**mrps5, Small ribosomal subunit protein uS5m in Neurospora crassa**

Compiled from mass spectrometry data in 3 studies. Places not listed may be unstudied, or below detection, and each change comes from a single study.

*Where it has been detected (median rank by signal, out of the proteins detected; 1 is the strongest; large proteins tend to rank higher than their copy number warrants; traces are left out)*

* mycelium; #1300 of 3600 (1 study)
* cultured cells; #1200 of 3200 (2 studies, 820 to 1700)
* conidia; #2000 of 3600 (1 study)